Protein abundance in mock-treated chicken DF-1 fibroblasts (1 to 316 of 2847)

DF-1 is a spontaneously immortalized fibroblast line derived from chicken embryo fibroblasts and is widely used in avian virology. These cells were grown in SILAC medium and mock-treated, serving as the unstimulated reference for interferon, dsRNA and virus treatments. Whole-cell lysates were separated on SDS-PAGE gels, and the gel slices were digested and analysed by LC-MS/MS.

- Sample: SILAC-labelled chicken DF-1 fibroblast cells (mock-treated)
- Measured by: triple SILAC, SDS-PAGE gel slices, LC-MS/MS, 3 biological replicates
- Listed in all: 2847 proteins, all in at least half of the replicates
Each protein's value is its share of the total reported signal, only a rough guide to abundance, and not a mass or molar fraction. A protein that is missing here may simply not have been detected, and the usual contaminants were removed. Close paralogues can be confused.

1. ACTB (Actin, cytoplasmic 1): 3.2%
2. XP_046755718.1 (filamin-B isoform X3): 2.7%
3. XP_040512974.1 (neuroblast differentiation-associated protein AHNAK isoform X22): 2.3%
4. TUBA1A (Tubulin alpha-1A chain): 2.2%
5. PKM (Pyruvate kinase PKM): 2.2%
6. HSP90AA1 (Heat shock protein HSP 90-alpha): 2.1%
7. ENO1 (Alpha-enolase): 2.1%
8. MYH9 (Myosin-9): 2.1%
9. ACTG1 (Actin, cytoplasmic 2): 2.1%
10. EEF1A (Elongation factor 1-alpha 1): 2%
11. HSPA8 (Heat shock cognate 71 kDa protein): 1.7%
12. NP_001193425.1 (fructose-bisphosphate aldolase C): 1.6%
13. NP_001074329.2 (tubulin beta-3 chain): 1.6%
14. GAPDH (Glyceraldehyde-3-phosphate dehydrogenase): 1.4%
15. LDHA (L-lactate dehydrogenase A chain): 1.3%
16. PDIA3 (Protein disulfide-isomerase A3): 1.3%
17. ANXA2 (Annexin A2): 1.1%
18. NP_989905.1 (filamin-A): 1%
19. EEF2 (Elongation factor 2): 0.97%
20. HSPA5 (Endoplasmic reticulum chaperone BiP): 0.89%
21. NP_001041541.2 (vimentin): 0.85%
22. PRDX1 (Peroxiredoxin-1): 0.81%
23. HSPD1 (60 kDa heat shock protein, mitochondrial): 0.77%
24. PGK (Phosphoglycerate kinase): 0.69%
25. NP_001384163.1 (elongation factor 1-gamma): 0.68%
26. ACTN1 (Alpha-actinin-1): 0.67%
27. XP_040551957.2 (plectin isoform X1): 0.65%
28. CG-1B (Beta-galactoside-binding lectin): 0.64%
29. VCL (Vinculin): 0.62%
30. NP_001185639.2 (protein disulfide-isomerase precursor): 0.62%
31. NP_001376296.1 (moesin): 0.61%
32. NP_001006128.2 (glucose-6-phosphate isomerase): 0.57%
33. ATP5F1B (ATP synthase F(1) complex catalytic subunit beta, mitochondrial): 0.56%
34. LDHB (L-lactate dehydrogenase B chain): 0.56%
35. XP_015143281.1 (cytoplasmic dynein 1 heavy chain 1): 0.54%
36. ANXA5 (Annexin A5): 0.52%
37. NP_989617.3 (ATP synthase subunit alpha, mitochondrial): 0.5%
38. HSP90B1 (Endoplasmin): 0.48%
39. XP_413959.4 (ras GTPase-activating-like protein IQGAP1): 0.45%
40. XP_415765.4 (malate dehydrogenase, mitochondrial isoform X1): 0.42%
41. PGAM1 (Phosphoglycerate mutase 1): 0.41%
42. NP_001010842.2 (heat shock protein beta-9): 0.41%
43. NP_989562.2 (ADP/ATP translocase 3): 0.41%
44. XP_414333.2 (transketolase): 0.4%
45. SERPINH1 (Serpin H1): 0.39%
46. EIF4A2 (Eukaryotic initiation factor 4A-II): 0.38%
47. GOT2 (Aspartate aminotransferase, mitochondrial): 0.37%
48. YWHAE (14-3-3 protein epsilon): 0.35%
49. NP_001007480.1 (large ribosomal subunit protein uL4): 0.34%
50. XP_025000347.1 (transitional endoplasmic reticulum ATPase isoform X2): 0.33%
51. XP_040557263.1 (protein AHNAK2 isoform X2): 0.32%
52. ANXA6 (Annexin A6): 0.3%
53. XP_416309.5 (cytoskeleton-associated protein 4): 0.29%
54. NP_001026007.2 (small ribosomal subunit protein uS3): 0.28%
55. TPI1 (Triosephosphate isomerase): 0.28%
56. O57535 (Nucleoside diphosphate kinase): 0.28%
57. CCT8 (T-complex protein 1 subunit theta): 0.26%
58. YWHAZ (14-3-3 protein zeta): 0.26%
59. NP_001159798.1 (peptidyl-prolyl cis-trans isomerase A): 0.26%
60. XP_046757620.1 (gelsolin isoform X5): 0.26%
61. XP_040554736.1 (plastin-3 isoform X2): 0.26%, found in 2 of 3
62. XP_417331.5 (adenosylhomocysteinase): 0.25%
63. NP_001026768.2 (polyadenylate-binding protein 1): 0.25%
64. XP_015153803.2 (T-complex protein 1 subunit gamma): 0.24%
65. RPS4 (Small ribosomal subunit protein eS4): 0.24%
66. NP_001073586.1 (clathrin heavy chain 1): 0.23%
67. NCL (Nucleolin): 0.23%
68. NP_001012551.1 (T-complex protein 1 subunit beta): 0.23%
69. NP_001012581.1 (T-complex protein 1 subunit epsilon): 0.23%
70. RPSA (Small ribosomal subunit protein uS2): 0.23%
71. XP_046798676.1 (voltage-dependent anion-selective channel protein 2 isoform X1): 0.22%, found in 2 of 3
72. XP_025001564.2 (calreticulin): 0.22%
73. NP_001006473.2 (ribonuclease inhibitor): 0.22%
74. YWHAQ (14-3-3 protein theta): 0.21%
75. LMNA (Lamin-A): 0.21%
76. NP_001026712.2 (T-complex protein 1 subunit eta): 0.21%
77. RACK1 (Small ribosomal subunit protein RACK1): 0.2%
78. NP_001264093.1 (small ribosomal subunit protein uS5): 0.2%
79. HSPA9 (Stress-70 protein, mitochondrial): 0.2%
80. XP_046782984.1 (elongation factor 1-delta isoform X7): 0.2%
81. CCT6 (T-complex protein 1 subunit zeta): 0.19%
82. XP_024999416.1 (transgelin-2 isoform X1): 0.19%
83. NP_001075886.1 (small ribosomal subunit protein eS1): 0.19%
84. XP_046765321.1 (rab GDP dissociation inhibitor beta isoform X1): 0.18%
85. RPS27A/UBB (Ubiquitin-ribosomal protein eS31 fusion protein): 0.18%
86. XP_419952.2 (protein disulfide-isomerase A6): 0.18%
87. NP_001006405.1 (T-complex protein 1 subunit alpha): 0.18%
88. NP_001239055.1 (small ribosomal subunit protein eS8): 0.18%
89. RPL7A (Large ribosomal subunit protein eL8): 0.17%
90. XP_046757011.1 (60S ribosomal protein L6 isoform X2): 0.17%
91. FABP7 (Fatty acid-binding protein, brain): 0.17%
92. DSTN (Destrin): 0.17%
93. XP_040505403.1 (myosin-10 isoform X4): 0.16%
94. P08106 (Heat shock 70 kDa protein): 0.16%
95. TLN1 (Talin-1): 0.16%
96. XP_015149473.1 (dihydropyrimidinase-related protein 3 isoform X1): 0.16%
97. XP_040513251.1 (ubiquitin-like modifier-activating enzyme 1 isoform X1, partial): 0.16%
98. NP_996761.1 (T-complex protein 1 subunit delta): 0.16%
99. NP_001026770.2 (isocitrate dehydrogenase): 0.16%
100. NP_001025754.1 (lysine--tRNA ligase): 0.16%
101. RPL7 (Large ribosomal subunit protein uL30): 0.16%
102. XP_024999699.3 (glutathione S-transferase 2-like isoform X1): 0.16%
103. NP_001006370.2 (protein disulfide-isomerase A4 precursor): 0.16%
104. XP_001231210.4 (tubulin beta-1 chain-like): 0.16%
105. NP_001383530.1 (farnesyl pyrophosphate synthase): 0.16%
106. NP_001006241.1 (large ribosomal subunit protein uL3): 0.16%
107. NP_001170800.3 (LIM and SH3 domain protein 1): 0.15%
108. NP_990486.3 (fatty acid synthase): 0.15%
109. NP_001025791.2 (calnexin precursor): 0.14%, found in 2 of 3
110. XP_421787.4 (eukaryotic translation initiation factor 3 subunit A): 0.14%
111. XP_046799824.1 (isocitrate dehydrogenase): 0.14%
112. NP_989432.2 (hexokinase-1): 0.14%
113. XP_046794513.1 (cathepsin B isoform X1): 0.14%
114. WDR1 (WD repeat-containing protein 1): 0.14%
115. DPYSL2 (Dihydropyrimidinase-related protein 2): 0.14%
116. XP_015155794.1 (proliferation-associated protein 2G4 isoform X1): 0.14%
117. ASNS (Asparagine synthetase [glutamine-hydrolyzing]): 0.14%
118. NPM1 (Nucleophosmin): 0.14%
119. XP_046760415.1 (importin subunit beta-1): 0.13%
120. RPLP0 (Large ribosomal subunit protein uL10): 0.13%
121. NP_001264657.1 (large ribosomal subunit protein uL2): 0.13%
122. NUDT16L1 (Tudor-interacting repair regulator protein): 0.13%
123. XP_004941218.2 (septin-11 isoform X1): 0.13%
124. XP_046755365.1 (alanine--tRNA ligase, cytoplasmic isoform X1): 0.13%
125. XP_015145101.2 (lupus La protein isoform X1): 0.13%
126. YWHAB (14-3-3 protein beta/alpha): 0.12%
127. NP_990158.1 (probable ATP-dependent RNA helicase DDX5): 0.12%
128. NP_001025971.1 (ATP-dependent RNA helicase DDX3X): 0.12%
129. ACTR3 (Actin-related protein 3): 0.12%
130. NP_989960.1 (aldo-keto reductase family 1 member B10): 0.12%
131. XP_417389.3 (exportin-2): 0.12%
132. XP_015154960.2 (puromycin-sensitive aminopeptidase): 0.12%
133. PHB2 (Prohibitin-2): 0.12%
134. XP_418020.1 (60S ribosomal protein L10a isoform X1): 0.11%
135. XP_015155774.1 (citrate synthase, mitochondrial isoform X2): 0.11%
136. RAN (GTP-binding nuclear protein Ran): 0.11%
137. NP_001006250.2 (peptidyl-prolyl cis-trans isomerase FKBP4): 0.11%
138. ATIC (Bifunctional purine biosynthesis protein ATIC): 0.11%
139. NP_001383395.1 (glutamate dehydrogenase 1, mitochondrial): 0.11%
140. XP_003642878.2 (peptidyl-prolyl cis-trans isomerase FKBP10 isoform X1): 0.11%
141. XP_015137034.1 (septin-7 isoform X5): 0.11%
142. NP_001006398.2 (bifunctional glutamate/proline--tRNA ligase): 0.11%
143. NP_001012594.2 (heat shock 70 kDa protein 4L): 0.11%
144. NP_001025711.2 (ATP-citrate synthase): 0.11%, found in 2 of 3
145. XP_040511080.1 (stress-induced-phosphoprotein 1 isoform X1): 0.1%
146. P09653 (Tubulin beta-5 chain): 0.1%
147. XP_040512782.1 (fructose-bisphosphate aldolase A): 0.1%
148. NP_001383412.1 (dolichyl-diphosphooligosaccharide--protein glycosyltransferase subunit 1 precursor): 0.1%
149. TAGLN (Transgelin): 0.1%
150. XP_015154772.1 (26S proteasome non-ATPase regulatory subunit 11 isoform X3): 0.099%
151. NP_001012952.1 (26S proteasome non-ATPase regulatory subunit 2): 0.099%
152. NP_001383304.1 (glycine--tRNA ligase): 0.097%
153. XP_426598.2 (actin-related protein 2/3 complex subunit 2): 0.096%
154. XP_046794861.1 (heterogeneous nuclear ribonucleoprotein Q isoform X1): 0.096%
155. NP_001005842.2 (vacuolar protein sorting-associated protein 35): 0.092%
156. NP_996789.2 (annexin A1): 0.092%
157. MDH1 (Malate dehydrogenase, cytoplasmic): 0.09%
158. RPL13 (Large ribosomal subunit protein eL13): 0.09%
159. NP_001006150.1 (ras GTPase-activating protein-binding protein 1): 0.09%
160. LMNB2 (Lamin-B2): 0.089%
161. COPB1 (Coatomer subunit beta): 0.088%
162. XP_046762060.1 (heterogeneous nuclear ribonucleoprotein K isoform X4): 0.087%
163. NP_001006528.2 (aspartate--tRNA ligase, cytoplasmic): 0.087%
164. NP_001292069.1 (tubulin alpha-5 chain): 0.087%
165. XP_040559087.1 (delta-1-pyrroline-5-carboxylate synthase isoform X6): 0.086%, found in 2 of 3
166. XP_015137057.1 (60S ribosomal protein L15 isoform X1): 0.085%
167. XP_046754787.1 (eukaryotic translation initiation factor 4 gamma 1 isoform X1): 0.085%
168. XP_046756950.1 (eukaryotic translation initiation factor 3 subunit B): 0.084%
169. XP_040512569.1 (calumenin isoform X1): 0.084%
170. XP_046760953.1 (poly(rC)-binding protein 2 isoform X4): 0.084%, found in 2 of 3
171. EEF1B (Elongation factor 1-beta): 0.084%
172. RPL5 (Large ribosomal subunit protein uL18): 0.084%
173. XP_416800.2 (peroxiredoxin-4 isoform X2): 0.083%
174. XP_416513.2 (ubiquitin carboxyl-terminal hydrolase 5 isoform X2): 0.083%
175. EIF2S3 (Eukaryotic translation initiation factor 2 subunit 3): 0.082%
176. NP_001338969.1 (tropomyosin alpha-3 chain isoform c): 0.082%
177. NP_001026576.2 (coatomer subunit alpha): 0.081%
178. NP_001171206.1 (prohibitin 1): 0.079%
179. XP_015145579.2 (tubulin alpha-4A chain): 0.079%
180. NP_001026348.2 (transaldolase): 0.077%
181. XP_040542081.1 (ATP-dependent 6-phosphofructokinase, platelet type isoform X4): 0.077%
182. XP_422654.1 (septin-2): 0.077%
183. NP_001006303.1 (6-phosphogluconate dehydrogenase, decarboxylating): 0.076%
184. XP_015139110.2 (heat shock cognate protein HSP 90-beta isoform X1): 0.076%
185. XP_040561408.1 (vigilin isoform X1): 0.075%
186. CDK1 (Cyclin-dependent kinase 1): 0.075%
187. NP_001263232.1 (nascent polypeptide-associated complex subunit alpha): 0.075%
188. RPS6 (Small ribosomal subunit protein eS6): 0.075%
189. XP_015150910.1 (rho GDP-dissociation inhibitor 1 isoform X1): 0.075%
190. NP_990398.1 (10 kDa heat shock protein, mitochondrial): 0.075%
191. XP_024997825.2 (complement component 1 Q subcomponent-binding protein, mitochondrial isoform X1): 0.074%
192. XP_046759565.1 (adenylyl cyclase-associated protein 1 isoform X3): 0.072%
193. XP_001236782.2 (ubiquitin thioesterase OTUB1): 0.072%
194. XP_001234903.4 (leucine-rich PPR motif-containing protein, mitochondrial): 0.07%
195. PSMA1 (Proteasome subunit alpha type-1): 0.069%
196. PRDX6 (Peroxiredoxin-6): 0.069%
197. NP_001264828.1 (aldo-keto reductase family 1, member B10 (aldose reductase)): 0.069%
198. NP_001026103.1 (heterogeneous nuclear ribonucleoprotein M): 0.069%
199. XP_015128617.4 (3-hydroxyacyl-CoA dehydrogenase type-2 isoform X1): 0.069%
200. HMGB1 (High mobility group protein B1): 0.068%
201. XP_015151889.2 (microtubule-associated protein RP/EB family member 1 isoform X1): 0.068%, found in 2 of 3
202. LPP (Lipoma-preferred partner homolog): 0.068%
203. XP_004945528.1 (cytochrome b-c1 complex subunit 2, mitochondrial isoform X2): 0.068%
204. ACTR2 (Actin-related protein 2): 0.068%
205. PCNA (Proliferating cell nuclear antigen): 0.067%
206. XP_040559026.1 (myoferlin isoform X5): 0.067%
207. PSMD13 (26S proteasome non-ATPase regulatory subunit 13): 0.067%
208. XP_015138332.1 (cullin-associated NEDD8-dissociated protein 1): 0.066%
209. NP_989519.2 (aconitate hydratase, mitochondrial): 0.065%
210. EIF2S1 (Eukaryotic translation initiation factor 2 subunit 1): 0.065%
211. NP_001025862.2 (protein SET): 0.065%
212. NP_001007949.1 (alpha-centractin): 0.065%
213. NP_001161480.1 (dolichyl-diphosphooligosaccharide--protein glycosyltransferase 48 kDa subunit precursor): 0.065%
214. XP_416113.1 (40S ribosomal protein S16): 0.064%
215. NP_001384851.1 (cytochrome b5 reductase 3): 0.063%
216. NP_989745.2 (Y-box-binding protein 1): 0.063%
217. NP_001264304.2 (glutathione S-transferase omega-1): 0.063%
218. NP_001026004.1 (small ribosomal subunit protein uS17): 0.063%
219. XP_416978.5 (importin-5): 0.063%
220. XP_015128736.1 (macrophage-capping protein): 0.062%
221. GSTM2 (Glutathione S-transferase 2): 0.062%
222. NP_989481.1 (mitogen-activated protein kinase 1): 0.062%
223. XP_015140578.2 (trifunctional enzyme subunit alpha, mitochondrial isoform X1): 0.061%
224. NP_001384343.1 (caveolae-associated protein 1): 0.061%
225. TPT1 (Translationally-controlled tumor protein homolog): 0.061%
226. NSFL1C (NSFL1 cofactor p47): 0.06%
227. XP_040553381.1 (glutathione S-transferase isoform X1): 0.06%
228. NP_001006288.2 (dolichyl-diphosphooligosaccharide--protein glycosyltransferase subunit 2 precursor): 0.06%
229. XP_414356.5 (cytochrome b-c1 complex subunit 1, mitochondrial): 0.06%
230. NP_001384044.1 (leukotriene A-4 hydrolase isoform 2): 0.059%
231. AKR1A1 (Aldo-keto reductase family 1 member A1): 0.059%
232. XP_015141727.1 (aldo-keto reductase family 1 member B1): 0.059%
233. FN1 (Fibronectin): 0.059%
234. XP_004937637.1 (nucleosome assembly protein 1-like 1 isoform X3): 0.058%
235. YWHAG (14-3-3 protein gamma): 0.058%
236. NP_001026533.1 (26S proteasome non-ATPase regulatory subunit 3): 0.058%
237. NP_990178.3 (peptidyl-prolyl cis-trans isomerase FKBP9 precursor): 0.058%
238. NP_001006571.2 (3-ketoacyl-CoA thiolase, mitochondrial): 0.058%
239. PSMD1 (26S proteasome non-ATPase regulatory subunit 1): 0.058%
240. RARS1 (Arginine--tRNA ligase, cytoplasmic): 0.058%
241. XP_015149252.1 (ATP synthase subunit gamma, mitochondrial isoform X1): 0.058%
242. XP_414416.2 (26S proteasome non-ATPase regulatory subunit 6): 0.058%
243. NP_001006296.2 (vesicle-associated membrane protein-associated protein B/C): 0.058%
244. NP_001006382.1 (fumarate hydratase, mitochondrial isoform a): 0.058%
245. NP_001006225.1 (26S proteasome regulatory subunit 7): 0.057%
246. NP_001012569.1 (ras-related protein Rab-11B): 0.057%
247. NP_001006136.2 (complex I assembly factor ACAD9, mitochondrial): 0.056%
248. NP_001006138.2 (ruvB-like 1): 0.056%
249. NP_001026008.2 (ribonucleoside-diphosphate reductase large subunit): 0.056%
250. XP_426283.3 (peptidyl-prolyl cis-trans isomerase D): 0.056%
251. XP_046756227.1 (heterogeneous nuclear ribonucleoprotein H isoform X1): 0.055%, found in 2 of 3
252. NP_001264548.1 (NAD(P)H dehydrogenase [quinone] 1 isoform 1): 0.055%
253. NP_001382966.1 (alpha-actinin-4): 0.055%
254. XP_040554915.1 (PDZ and LIM domain protein 5 isoform X2): 0.055%, found in 2 of 3
255. NP_001244275.2 (ribosome-binding protein 1): 0.055%
256. NP_001006410.2 (prolyl endopeptidase): 0.054%
257. EIF3E (Eukaryotic translation initiation factor 3 subunit E): 0.054%
258. XP_015155615.1 (regulator of nonsense transcripts 1 isoform X2): 0.054%
259. XP_040558423.1 (ornithine aminotransferase, mitochondrial isoform X1): 0.054%
260. EIF3L (Eukaryotic translation initiation factor 3 subunit L): 0.053%
261. XP_015138221.1 (60S ribosomal protein L18a): 0.053%
262. XP_015128130.1 (serine/threonine-protein phosphatase PP1-alpha catalytic subunit): 0.052%
263. XP_025001045.1 (dynactin subunit 2 isoform X2): 0.052%
264. NP_001006374.2 (thioredoxin domain-containing protein 5 precursor): 0.052%
265. HSPB1 (Heat shock protein beta-1): 0.052%
266. NP_001025768.2 (coatomer subunit gamma-1): 0.052%
267. XP_414513.1 (catenin alpha-1): 0.052%
268. NP_001034343.2 (integrin beta-1 precursor): 0.051%
269. PSMA7 (Proteasome subunit alpha type-7): 0.051%
270. XP_003641442.3 (importin-7 isoform X1): 0.051%
271. HPGDS (Hematopoietic prostaglandin D synthase): 0.051%
272. XP_417628.3 (aflatoxin B1 aldehyde reductase member 2): 0.05%
273. CAPZB (F-actin-capping protein subunit beta isoforms 1 and 2): 0.049%
274. NP_001278998.1 (26S proteasome regulatory subunit 8): 0.049%
275. NP_001026578.1 (proteasome subunit alpha type-5): 0.049%
276. ANP32B (Acidic leucine-rich nuclear phosphoprotein 32 family member B): 0.049%
277. SRSF1 (Serine/arginine-rich splicing factor 1): 0.049%
278. NP_001025772.1 (inosine-5-monophosphate dehydrogenase 2): 0.049%
279. NP_001264514.2 (enoyl-CoA delta isomerase 1, mitochondrial): 0.048%
280. NP_001277063.1 (exportin-1): 0.048%
281. P24032 (Myosin regulatory light chain 2, smooth muscle minor isoform): 0.048%
282. STRAP (Serine-threonine kinase receptor-associated protein): 0.048%
283. NP_001292117.1 (large ribosomal subunit protein uL5): 0.048%
284. XP_426543.4 (thioredoxin-dependent peroxide reductase, mitochondrial isoform X1): 0.048%
285. XP_046755817.1 (sarcolemmal membrane-associated protein isoform X49): 0.048%
286. NP_001383421.1 (N(G),N(G)-dimethylarginine dimethylaminohydrolase 1): 0.048%
287. XP_015155790.1 (myosin light polypeptide 6 isoform X1): 0.047%
288. NP_001135728.1 (calponin-2): 0.047%
289. AIRC (Multifunctional protein ADE2): 0.047%
290. XP_046759387.1 (voltage-dependent anion-selective channel protein 3 isoform X2): 0.047%
291. NP_990216.1 (ezrin): 0.047%
292. P08284 (Histone H1.01): 0.047%
293. XP_015149238.1 (heterogeneous nuclear ribonucleoprotein A/B isoform X2): 0.047%
294. XP_025009881.1 (acidic leucine-rich nuclear phosphoprotein 32 family member A isoform X6): 0.047%
295. NP_001376414.1 (trifunctional enzyme subunit beta, mitochondrial): 0.046%
296. NP_001026211.2 (EH domain-containing protein 3): 0.046%
297. NP_001025877.2 (26S proteasome non-ATPase regulatory subunit 12): 0.046%
298. OLA1 (Obg-like ATPase 1): 0.046%
299. XP_046761095.1 (60S ribosomal protein L17 isoform X2): 0.046%
300. NP_001006385.2 (cytosolic non-specific dipeptidase): 0.045%
301. NP_989477.3 (integrin alpha-3 isoform 2 precursor): 0.045%, found in 2 of 3
302. CTSD (Cathepsin D): 0.045%
303. RBBP4 (Histone-binding protein RBBP4): 0.045%
304. XP_015140166.1 (phosphate carrier protein, mitochondrial isoform X1): 0.045%
305. XP_040507707.1 (splicing factor, proline- and glutamine-rich isoform X2): 0.045%
306. ATP1A1 (Sodium/potassium-transporting ATPase subunit alpha-1): 0.045%
307. XP_422248.5 (4-trimethylaminobutyraldehyde dehydrogenase): 0.045%
308. NP_001026100.1 (large ribosomal subunit protein eL19): 0.044%
309. NP_001383933.1 (eukaryotic translation initiation factor 5A-1): 0.044%
310. P00789 (Calpain-1 catalytic subunit): 0.044%
311. NP_001171688.1 (DNA-(apurinic or apyrimidinic site) endonuclease): 0.044%
312. VAC14 (Protein VAC14 homolog): 0.043%
313. XP_046757991.1 (importin subunit alpha-1 isoform X1): 0.043%
314. XP_015136785.1 (catenin beta-1 isoform X2): 0.043%
315. XP_025010588.1 (60S ribosomal protein L26 isoform X1): 0.043%
316. NP_001026431.2 (uridine 5-monophosphate synthase): 0.042%

The most abundant proteins are cytoskeletal (actins, filamin-B, AHNAK, tubulin, myosin-9, vimentin) or glycolytic enzymes (pyruvate kinase, alpha-enolase, aldolase C, GAPDH, lactate dehydrogenase A), as expected for cultured fibroblasts. Actin isoforms share most of their peptides, so the cardiac/skeletal actin label at the top probably reflects shared peptides and not muscle actin.